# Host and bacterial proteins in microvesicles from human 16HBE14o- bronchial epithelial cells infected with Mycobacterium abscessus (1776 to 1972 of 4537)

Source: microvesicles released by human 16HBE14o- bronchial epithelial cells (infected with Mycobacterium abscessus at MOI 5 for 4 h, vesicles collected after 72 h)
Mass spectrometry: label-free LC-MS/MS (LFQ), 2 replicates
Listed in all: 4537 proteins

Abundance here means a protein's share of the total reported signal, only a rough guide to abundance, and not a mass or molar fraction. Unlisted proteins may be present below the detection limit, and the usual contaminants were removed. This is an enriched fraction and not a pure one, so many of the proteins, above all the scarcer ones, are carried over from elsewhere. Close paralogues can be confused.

| rank | gene | description | organism | amount (ppm) | found in | annotated in |
| --- | --- | --- | --- | --- | --- | --- |
| 1776 | MAB_0876 | DUF3027 domain-containing protein | Mycobacteroides abscessus | 83 | 2/2 |  |
| 1777 | pheT | Phenylalanine--tRNA ligase beta subunit | Mycobacteroides abscessus | 83 | 2/2 |  |
| 1778 | carA | Carbamoyl phosphate synthase small chain | Mycobacteroides abscessus | 83 | 2/2 |  |
| 1779 | SMC1A | Structural maintenance of chromosomes protein 1A | Homo sapiens | 83 | 2/2 | nucleus and chromosome |
| 1780 | DDX6 | Probable ATP-dependent RNA helicase DDX6 | Homo sapiens | 82 | 2/2 | cytoplasm and p-body |
| 1781 | EIF4B | Eukaryotic translation initiation factor 4B | Homo sapiens | 82 | 2/2 |  |
| 1782 | RAP1A | Ras-related protein Rap-1A | Homo sapiens | 82 | 2/2 | cell membrane and cytoplasm |
| 1783 | MAB_3780 | dTDP-4-dehydrorhamnose 3,5-epimerase RmlC | Mycobacteroides abscessus | 82 | 2/2 |  |
| 1784 | MAB_2311 | Probable peptidase | Mycobacteroides abscessus | 82 | 2/2 |  |
| 1785 | CDK7 | Cyclin-dependent kinase 7 | Homo sapiens | 82 | 2/2 | nucleus and cytoplasm |
| 1786 | MAB_0167 | Hydrolase | Mycobacteroides abscessus | 82 | 2/2 |  |
| 1787 | PPIL1 | Peptidyl-prolyl cis-trans isomerase-like 1 | Homo sapiens | 82 | 2/2 | nucleus |
| 1788 | ITGA3 | Integrin alpha-3 | Homo sapiens | 82 | 2/2 | cell membrane and cell projection |
| 1789 | GOLM1 | Golgi membrane protein 1 | Homo sapiens | 82 | 2/2 | Golgi |
| 1790 | BTF3 | Transcription factor BTF3 | Homo sapiens | 82 | 2/2 | cytoplasm and nucleus |
| 1791 | lysA | Diaminopimelate decarboxylase | Mycobacteroides abscessus | 82 | 2/2 |  |
| 1792 | UBE2I | SUMO-conjugating enzyme UBC9 | Homo sapiens | 82 | 2/2 | nucleus and cytoplasm |
| 1793 | LUC7L2 | Putative RNA-binding protein Luc7-like 2 | Homo sapiens | 82 | 2/2 | nucleus and nucleoplasm |
| 1794 | ANXA4 | Annexin A4 | Homo sapiens | 82 | 2/2 | zymogen granule membrane |
| 1795 | CDA | Cytidine deaminase | Homo sapiens | 82 | 2/2 |  |
| 1796 | MAB_4917c | 3-methyl-2-oxobutanoate dehydrogenase subunit beta | Mycobacteroides abscessus | 82 | 2/2 |  |
| 1797 | RER1 | Protein RER1 | Homo sapiens | 82 | 2/2 | Golgi |
| 1798 | argJ | Arginine biosynthesis bifunctional protein ArgJ | Mycobacteroides abscessus | 82 | 2/2 |  |
| 1799 | DNAJB1 | DnaJ homolog subfamily B member 1 | Homo sapiens | 81 | 2/2 | cytoplasm and nucleus |
| 1800 | ATP6V1A | V-type proton ATPase catalytic subunit A | Homo sapiens | 81 | 2/2 | cytoplasm and cytosol |
| 1801 | MAB_4145 | alpha,alpha-trehalose-phosphate synthase (ADP-forming) | Mycobacteroides abscessus | 81 | 2/2 |  |
| 1802 | NMT1 | Glycylpeptide N-tetradecanoyltransferase 1 | Homo sapiens | 81 | 2/2 | cytoplasm and cytosol |
| 1803 | TRIM25 | E3 ubiquitin/ISG15 ligase TRIM25 | Homo sapiens | 81 | 2/2 | cytoplasm and stress granule |
| 1804 | SMC2 | Structural maintenance of chromosomes protein 2 | Homo sapiens | 81 | 2/2 | nucleus and cytoplasm |
| 1805 | whiA | Probable cell division protein WhiA | Mycobacteroides abscessus | 81 | 2/2 |  |
| 1806 | glmS | Glutamine--fructose-6-phosphate aminotransferase [isomerizing] | Mycobacteroides abscessus | 81 | 2/2 |  |
| 1807 | MAB_1904 | C4-type zinc ribbon domain-containing protein | Mycobacteroides abscessus | 81 | 2/2 |  |
| 1808 | MLEC | Malectin | Homo sapiens | 81 | 2/2 | endoplasmic reticulum |
| 1809 | PGRMC2 | Membrane-associated progesterone receptor component 2 | Homo sapiens | 81 | 2/2 | membrane and nucleus |
| 1810 | MAB_2303 | Membrane protein, MmpL | Mycobacteroides abscessus | 81 | 2/2 |  |
| 1811 | HAT1 | Histone acetyltransferase type B catalytic subunit | Homo sapiens | 81 | 2/2 | nucleus and mitochondrion |
| 1812 | MAB_4674c | Similarity with Nitrogen-fixing NifU-like proteins | Mycobacteroides abscessus | 81 | 2/2 |  |
| 1813 | STK24 | Serine/threonine-protein kinase 24 | Homo sapiens | 81 | 2/2 | cytoplasm and nucleus |
| 1814 | MAB_1312 | Linear primary-alkylsulfatase | Mycobacteroides abscessus | 81 | 2/2 |  |
| 1815 | AIMP2 | Aminoacyl tRNA synthase complex-interacting multifunctional protein 2 | Homo sapiens | 81 | 2/2 | cytoplasm and cytosol |
| 1816 | FAM3C | Protein FAM3C | Homo sapiens | 81 | 2/2 | secreted and cytoplasmic vesicle |
| 1817 | CLTA | Clathrin light chain A | Homo sapiens | 80 | 2/2 | cytoplasmic vesicle membrane and membrane |
| 1818 | PSMB9 | Proteasome subunit beta type-9 | Homo sapiens | 80 | 2/2 | cytoplasm and nucleus |
| 1819 | GSS | Glutathione synthetase | Homo sapiens | 80 | 2/2 |  |
| 1820 | SRI | Sorcin | Homo sapiens | 80 | 2/2 | cytoplasm and sarcoplasmic reticulum membrane |
| 1821 | UGGT1 | UDP-glucose:glycoprotein glucosyltransferase 1 | Homo sapiens | 80 | 2/2 | endoplasmic reticulum |
| 1822 | ILF3 | Interleukin enhancer-binding factor 3 | Homo sapiens | 80 | 2/2 | nucleus and nucleolus |
| 1823 | NUP93 | Nuclear pore complex protein Nup93 | Homo sapiens | 80 | 2/2 | nucleus and nuclear pore complex |
| 1824 | MAB_0616 | Nucleic acid-binding protein | Mycobacteroides abscessus | 80 | 2/2 |  |
| 1825 | MAB_4339c | Saccharopine dehydrogenase NADP binding domain-containing protein | Mycobacteroides abscessus | 80 | 2/2 |  |
| 1826 | CRYZ | Quinone oxidoreductase | Homo sapiens | 80 | 2/2 | cytoplasm |
| 1827 | MAB_4560 | alcohol dehydrogenase | Mycobacteroides abscessus | 80 | 2/2 |  |
| 1828 | PFDN2 | Prefoldin subunit 2 | Homo sapiens | 80 | 2/2 | nucleus and cytoplasm |
| 1829 | RNPEP | Aminopeptidase B | Homo sapiens | 80 | 2/2 | secreted |
| 1830 | NUDCD1 | NudC domain-containing protein 1 | Homo sapiens | 80 | 2/2 | cytoplasm and nucleus |
| 1831 | MAB_3413c | Ribonucleoside-diphosphate reductase | Mycobacteroides abscessus | 79 | 2/2 |  |
| 1832 | MAB_2748c | SUF system FeS cluster assembly SufBD core domain-containing protein | Mycobacteroides abscessus | 79 | 2/2 |  |
| 1833 | MYDGF | Myeloid-derived growth factor | Homo sapiens | 79 | 2/2 | secreted and endoplasmic reticulum |
| 1834 | PDLIM7 | PDZ and LIM domain protein 7 | Homo sapiens | 79 | 2/2 | cytoplasm and cytoskeleton |
| 1835 | SHMT1 | Serine hydroxymethyltransferase, cytosolic | Homo sapiens | 79 | 2/2 | cytoplasm |
| 1836 | MAB_0626 | 4-hydroxy-2-oxovalerate aldolase 1 | Mycobacteroides abscessus | 79 | 2/2 |  |
| 1837 | lepA | Elongation factor 4 | Mycobacteroides abscessus | 79 | 2/2 |  |
| 1838 | AIP | AH receptor-interacting protein | Homo sapiens | 79 | 2/2 | cytoplasm |
| 1839 | STAU1 | Double-stranded RNA-binding protein Staufen homolog 1 | Homo sapiens | 79 | 2/2 | cytoplasm and rough endoplasmic reticulum |
| 1840 | SNAP23 | Synaptosomal-associated protein 23 | Homo sapiens | 79 | 2/2 | cell membrane and synapse |
| 1841 | NUCKS1 | Nuclear ubiquitous casein and cyclin-dependent kinase substrate 1 | Homo sapiens | 79 | 2/2 | nucleus and chromosome |
| 1842 | TTN | Titin | Homo sapiens | 79 | 2/2 | cytoplasm and nucleus |
| 1843 | DHRS7 | Dehydrogenase/reductase SDR family member 7 | Homo sapiens | 79 | 2/2 | endoplasmic reticulum |
| 1844 | MAB_0831 | Cyclase | Mycobacteroides abscessus | 79 | 2/2 |  |
| 1845 | MAB_3886c | Putative S-adenosyl-L-methionine-dependent methyltransferase MAB_3886c | Mycobacteroides abscessus | 78 | 2/2 |  |
| 1846 | dapB | 4-hydroxy-tetrahydrodipicolinate reductase | Mycobacteroides abscessus | 78 | 2/2 |  |
| 1847 | MAB_0628 | AAA domain-containing protein | Mycobacteroides abscessus | 78 | 2/2 |  |
| 1848 | MAB_0154 | Uncharacterized protein | Mycobacteroides abscessus | 78 | 2/2 |  |
| 1849 | GFUS | GDP-L-fucose synthase | Homo sapiens | 78 | 2/2 |  |
| 1850 | NCAPH | Condensin complex subunit 2 | Homo sapiens | 78 | 2/2 | nucleus and cytoplasm |
| 1851 | APOE | Apolipoprotein E | Homo sapiens | 78 | 2/2 | secreted and extracellular space |
| 1852 | M6PR | Cation-dependent mannose-6-phosphate receptor | Homo sapiens | 78 | 2/2 | lysosome |
| 1853 | CDH1 | Cadherin-1 | Homo sapiens | 78 | 2/2 | cell junction and adherens junction |
| 1854 | MAB_1905 | Phosphoglycerate mutase | Mycobacteroides abscessus | 78 | 2/2 |  |
| 1855 | HDGF | Hepatoma-derived growth factor | Homo sapiens | 78 | 2/2 | nucleus and cytoplasm |
| 1856 | MAB_1417 | Lipoprotein LprC | Mycobacteroides abscessus | 78 | 2/2 |  |
| 1857 | MAB_0732c | Peroxynitrite isomerase | Mycobacteroides abscessus | 78 | 2/2 |  |
| 1858 | FBXO2 | F-box only protein 2 | Homo sapiens | 78 | 2/2 | cytoplasm and microsome membrane |
| 1859 | MAB_2619 | Probable lipid-transfer protein Ltp1 (Thiolase?) | Mycobacteroides abscessus | 77 | 2/2 |  |
| 1860 | DCUN1D5 | DCN1-like protein 5 | Homo sapiens | 77 | 2/2 | nucleus and cytoplasm |
| 1861 | COX6B1 | Cytochrome c oxidase subunit 6B1 | Homo sapiens | 77 | 2/2 | mitochondrion |
| 1862 | MAB_p20c | Cobyrinic acid a,c-diamine synthase or chromosome partitioning protein ParA | Mycobacteroides abscessus | 77 | 2/2 |  |
| 1863 | NCAPD2 | Condensin complex subunit 1 | Homo sapiens | 77 | 2/2 | nucleus and cytoplasm |
| 1864 | RHEB | GTP-binding protein Rheb | Homo sapiens | 77 | 2/2 | endomembrane system and lysosome |
| 1865 | IGF2BP3 | Insulin-like growth factor 2 mRNA-binding protein 3 | Homo sapiens | 77 | 2/2 | nucleus and cytoplasm |
| 1866 | IFIT2 | Interferon-induced protein with tetratricopeptide repeats 2 | Homo sapiens | 77 | 2/2 | cytoplasm and endoplasmic reticulum |
| 1867 | MAB_2594 | Uncharacterized protein | Mycobacteroides abscessus | 77 | 2/2 |  |
| 1868 | SLC25A13 | Electrogenic aspartate/glutamate antiporter SLC25A13, mitochondrial | Homo sapiens | 77 | 2/2 | mitochondrion |
| 1869 | PRPF6 | Pre-mRNA-processing factor 6 | Homo sapiens | 77 | 2/2 | nucleus and nucleoplasm |
| 1870 | EIF4A2 | Eukaryotic initiation factor 4A-II | Homo sapiens | 77 | 2/2 |  |
| 1871 | MAB_3845c | SHOCT domain-containing protein | Mycobacteroides abscessus | 77 | 2/2 |  |
| 1872 | UCHL5 | Ubiquitin carboxyl-terminal hydrolase isozyme L5 | Homo sapiens | 77 | 2/2 | cytoplasm and nucleus |
| 1873 | MCTS1/MCTS2 | Malignant T-cell-amplified sequence 1 | Homo sapiens | 77 | 2/2 | cytoplasm |
| 1874 | KLC1 | Kinesin light chain 1 | Homo sapiens | 77 | 2/2 | cell projection and growth cone |
| 1875 | MAB_0217c | cysteine desulfurase | Mycobacteroides abscessus | 77 | 2/2 |  |
| 1876 | MAB_3778 | Luciferase-like domain-containing protein | Mycobacteroides abscessus | 77 | 2/2 |  |
| 1877 | MAB_1944c | Epimerase family protein | Mycobacteroides abscessus | 77 | 2/2 |  |
| 1878 | hemL | Glutamate-1-semialdehyde 2,1-aminomutase | Mycobacteroides abscessus | 77 | 2/2 | cytoplasm |
| 1879 | mraZ | Transcriptional regulator MraZ | Mycobacteroides abscessus | 77 | 2/2 | cytoplasm and nucleoid |
| 1880 | POTEE/POTEF/POTEI | POTE ankyrin domain family member E | Homo sapiens | 77 | 1/2 |  |
| 1881 | UGDH | UDP-glucose 6-dehydrogenase | Homo sapiens | 77 | 2/2 |  |
| 1882 | MAB_1081 | Hypothetical porin | Mycobacteroides abscessus | 76 | 2/2 |  |
| 1883 | DNPEP | Aspartyl aminopeptidase | Homo sapiens | 76 | 2/2 | cytoplasm |
| 1884 | MAB_0968c | Luciferase-like domain-containing protein | Mycobacteroides abscessus | 76 | 2/2 |  |
| 1885 | MAB_4531 | Interferon-induced transmembrane protein | Mycobacteroides abscessus | 76 | 2/2 |  |
| 1886 | ispG | 4-hydroxy-3-methylbut-2-en-1-yl diphosphate synthase (flavodoxin) | Mycobacteroides abscessus | 76 | 2/2 |  |
| 1887 | MAB_4595c | Mce family protein | Mycobacteroides abscessus | 76 | 2/2 |  |
| 1888 | MAB_3503 | ABC transporter, ATP-binding protein | Mycobacteroides abscessus | 76 | 2/2 |  |
| 1889 | MAB_4522c | Possible epoxide hydrolase EphF | Mycobacteroides abscessus | 76 | 2/2 |  |
| 1890 | proS | Proline--tRNA ligase | Mycobacteroides abscessus | 76 | 2/2 | cytoplasm |
| 1891 | TOR1AIP1 | Torsin-1A-interacting protein 1 | Homo sapiens | 76 | 2/2 | nucleus |
| 1892 | MAB_2070c | Transcriptional regulator | Mycobacteroides abscessus | 76 | 2/2 |  |
| 1893 | NOP56 | Nucleolar protein 56 | Homo sapiens | 76 | 2/2 | nucleus and nucleolus |
| 1894 | EIF4H | Eukaryotic translation initiation factor 4H | Homo sapiens | 76 | 2/2 | cytoplasm and perinuclear region |
| 1895 | CCAR2 | Cell cycle and apoptosis regulator protein 2 | Homo sapiens | 75 | 2/2 | nucleus and cytoplasm |
| 1896 | TWF1 | Twinfilin-1 | Homo sapiens | 75 | 2/2 | cytoplasm and cytoskeleton |
| 1897 | RAB5B | Ras-related protein Rab-5B | Homo sapiens | 75 | 2/2 | cell membrane and early endosome membrane |
| 1898 | ITPA | Inosine triphosphate pyrophosphatase | Homo sapiens | 75 | 2/2 | cytoplasm |
| 1899 | coaD | Phosphopantetheine adenylyltransferase | Mycobacteroides abscessus | 75 | 2/2 | cytoplasm |
| 1900 | dut | Deoxyuridine 5'-triphosphate nucleotidohydrolase | Mycobacteroides abscessus | 75 | 2/2 |  |
| 1901 | MAB_0615 | Acyl-CoA dehydrogenase | Mycobacteroides abscessus | 75 | 2/2 |  |
| 1902 | SERPINB5 | Serpin B5 | Homo sapiens | 75 | 2/2 | secreted and extracellular space |
| 1903 | PSMD5 | 26S proteasome non-ATPase regulatory subunit 5 | Homo sapiens | 75 | 2/2 |  |
| 1904 | COPS6 | COP9 signalosome complex subunit 6 | Homo sapiens | 75 | 2/2 | nucleus and cytoplasm |
| 1905 | UMPS | Uridine 5'-monophosphate synthase | Homo sapiens | 75 | 2/2 |  |
| 1906 | MAB_1462c | VOC domain-containing protein | Mycobacteroides abscessus | 75 | 2/2 |  |
| 1907 | pafA | Pup--protein ligase | Mycobacteroides abscessus | 75 | 2/2 |  |
| 1908 | CHP1 | Calcineurin B homologous protein 1 | Homo sapiens | 75 | 2/2 | nucleus and cytoplasm |
| 1909 | SNRNP70 | U1 small nuclear ribonucleoprotein 70 kDa | Homo sapiens | 75 | 2/2 | nucleus and nucleoplasm |
| 1910 | MAB_4285 | Thioredoxin domain-containing protein | Mycobacteroides abscessus | 75 | 2/2 |  |
| 1911 | purK | N5-carboxyaminoimidazole ribonucleotide synthase | Mycobacteroides abscessus | 75 | 2/2 |  |
| 1912 | LRRC47 | Leucine-rich repeat-containing protein 47 | Homo sapiens | 75 | 2/2 |  |
| 1913 | ALG5 | Dolichyl-phosphate beta-glucosyltransferase | Homo sapiens | 75 | 2/2 | endoplasmic reticulum |
| 1914 | ERLIN1 | Erlin-1 | Homo sapiens | 75 | 2/2 | endoplasmic reticulum |
| 1915 | ILKAP | Integrin-linked kinase-associated serine/threonine phosphatase 2C | Homo sapiens | 75 | 2/2 | cytoplasm |
| 1916 | SOD2 | Superoxide dismutase [Mn], mitochondrial | Homo sapiens | 75 | 2/2 | mitochondrion |
| 1917 | MAB_2261c | Hypothetical ABC transporter ATP-binding protein | Mycobacteroides abscessus | 74 | 2/2 |  |
| 1918 | MAB_0579c | Transcriptional regulator, TetR family | Mycobacteroides abscessus | 74 | 2/2 |  |
| 1919 | GPS1 | COP9 signalosome complex subunit 1 | Homo sapiens | 74 | 2/2 | cytoplasm and nucleus |
| 1920 | HNRNPH2 | Heterogeneous nuclear ribonucleoprotein H2 | Homo sapiens | 74 | 2/2 | nucleus and nucleoplasm |
| 1921 | ilvA | L-threonine dehydratase | Mycobacteroides abscessus | 74 | 2/2 |  |
| 1922 | PMM2 | Phosphomannomutase 2 | Homo sapiens | 74 | 2/2 | cytoplasm |
| 1923 | TRMT112 | Multifunctional methyltransferase subunit TRM112-like protein | Homo sapiens | 74 | 2/2 | nucleus and nucleoplasm |
| 1924 | DUT | Deoxyuridine 5'-triphosphate nucleotidohydrolase, mitochondrial | Homo sapiens | 74 | 2/2 | nucleus and mitochondrion |
| 1925 | MAB_4166c | Luciferase-like protein | Mycobacteroides abscessus | 74 | 2/2 |  |
| 1926 | argS | Arginine--tRNA ligase | Mycobacteroides abscessus | 74 | 2/2 | cytoplasm |
| 1927 | ATP6V0D1 | V-type proton ATPase subunit d 1 | Homo sapiens | 74 | 2/2 | membrane and lysosome |
| 1928 | PLIN3 | Perilipin-3 | Homo sapiens | 74 | 2/2 | lipid droplet and endosome membrane |
| 1929 | MAB_3008 | Probable polyphosphate glucokinase PpgK | Mycobacteroides abscessus | 74 | 2/2 |  |
| 1930 | DDX46 | Probable ATP-dependent RNA helicase DDX46 | Homo sapiens | 73 | 2/2 | nucleus and cajal body |
| 1931 | IDH3B | Isocitrate dehydrogenase [NAD] subunit beta, mitochondrial | Homo sapiens | 73 | 2/2 | mitochondrion |
| 1932 | MANF | Mesencephalic astrocyte-derived neurotrophic factor | Homo sapiens | 73 | 2/2 | secreted and endoplasmic reticulum |
| 1933 | CMPK1 | UMP-CMP kinase | Homo sapiens | 73 | 2/2 | nucleus and cytoplasm |
| 1934 | menB | 1,4-dihydroxy-2-naphthoyl-CoA synthase | Mycobacteroides abscessus | 73 | 2/2 |  |
| 1935 | MAB_3946c | Short chain dehydrogenase/reductase | Mycobacteroides abscessus | 73 | 2/2 |  |
| 1936 | PIR | Pirin | Homo sapiens | 73 | 2/2 | nucleus and cytoplasm |
| 1937 | OCC1 | Overexpressed in colon carcinoma 1 protein | Homo sapiens | 73 | 2/2 |  |
| 1938 | UPP1 | Uridine phosphorylase 1 | Homo sapiens | 73 | 2/2 |  |
| 1939 | YTHDF1 | YTH domain-containing family protein 1 | Homo sapiens | 73 | 2/2 | cytoplasm and p-body |
| 1940 | AP2M1 | AP-2 complex subunit mu | Homo sapiens | 73 | 2/2 | cell membrane and membrane |
| 1941 | MAB_0966 | Toxin | Mycobacteroides abscessus | 73 | 2/2 |  |
| 1942 | EIF2AK2 | Interferon-induced, double-stranded RNA-activated protein kinase | Homo sapiens | 73 | 2/2 | cytoplasm and nucleus |
| 1943 | trpA | Tryptophan synthase alpha chain | Mycobacteroides abscessus | 73 | 2/2 |  |
| 1944 | EPB41L2 | Band 4.1-like protein 2 | Homo sapiens | 73 | 2/2 | cytoplasm and cytoskeleton |
| 1945 | ECH1 | Delta(3,5)-Delta(2,4)-dienoyl-CoA isomerase, mitochondrial | Homo sapiens | 73 | 2/2 | mitochondrion and peroxisome |
| 1946 | GORASP2 | Golgi reassembly-stacking protein 2 | Homo sapiens | 73 | 2/2 | Golgi and endoplasmic reticulum |
| 1947 | SRSF9 | Serine/arginine-rich splicing factor 9 | Homo sapiens | 73 | 2/2 | nucleus |
| 1948 | PALLD | Palladin | Homo sapiens | 73 | 2/2 | cytoplasm and cytoskeleton |
| 1949 | MAB_1069c | Probable enoyl-CoA hydratase/isomerase | Mycobacteroides abscessus | 73 | 2/2 |  |
| 1950 | MAB_0868c | Methyltransferase domain-containing protein | Mycobacteroides abscessus | 73 | 2/2 |  |
| 1951 | MAB_1585 | Acetyltransferase | Mycobacteroides abscessus | 73 | 2/2 |  |
| 1952 | MAB_0845 | Alpha-methylacyl-CoA racemase | Mycobacteroides abscessus | 72 | 2/2 |  |
| 1953 | RELA | Transcription factor p65 | Homo sapiens | 72 | 2/2 | nucleus and cytoplasm |
| 1954 | APOBEC3C | DNA dC->dU-editing enzyme APOBEC-3C | Homo sapiens | 72 | 2/2 | nucleus and cytoplasm |
| 1955 | MAB_4755c | Metallo-beta-lactamase domain-containing protein | Mycobacteroides abscessus | 72 | 2/2 |  |
| 1956 | XPO7 | Exportin-7 | Homo sapiens | 72 | 2/2 | cytoplasm and nucleus |
| 1957 | rbfA | Ribosome-binding factor A | Mycobacteroides abscessus | 72 | 2/2 | cytoplasm |
| 1958 | fabH | Beta-ketoacyl-[acyl-carrier-protein] synthase III | Mycobacteroides abscessus | 72 | 2/2 | cytoplasm |
| 1959 | MAB_3381c | Methyltransferase type 11 domain-containing protein | Mycobacteroides abscessus | 72 | 2/2 |  |
| 1960 | UBR4 | E3 ubiquitin-protein ligase UBR4 | Homo sapiens | 72 | 2/2 | cytoplasm and cytoskeleton |
| 1961 | TRA2A | Transformer-2 protein homolog alpha | Homo sapiens | 72 | 2/2 | nucleus |
| 1962 | MAB_1556 | SMI1/KNR4 family protein | Mycobacteroides abscessus | 72 | 2/2 |  |
| 1963 | MAB_1052c | Uncharacterized protein | Mycobacteroides abscessus | 72 | 2/2 |  |
| 1964 | PPP1R14B | Protein phosphatase 1 regulatory subunit 14B | Homo sapiens | 72 | 2/2 | cytoplasm |
| 1965 | MAB_3844c | Short-chain dehydrogenase/reductase | Mycobacteroides abscessus | 72 | 2/2 |  |
| 1966 | HMGN1 | Non-histone chromosomal protein HMG-14 | Homo sapiens | 72 | 2/2 | nucleus and cytoplasm |
| 1967 | SNX2 | Sorting nexin-2 | Homo sapiens | 72 | 2/2 | early endosome membrane and cell projection |
| 1968 | MAB_3501 | Hydrolase | Mycobacteroides abscessus | 71 | 2/2 |  |
| 1969 | PABPN1 | Polyadenylate-binding protein 2 | Homo sapiens | 71 | 2/2 | nucleus and cytoplasm |
| 1970 | MAB_2704 | Methyltransferase type 11 domain-containing protein | Mycobacteroides abscessus | 71 | 2/2 |  |
| 1971 | MAB_3664 | NlpC/P60 domain-containing protein | Mycobacteroides abscessus | 71 | 2/2 |  |
| 1972 | DHCR24 | Delta(24)-sterol reductase | Homo sapiens | 71 | 2/2 | endoplasmic reticulum and Golgi |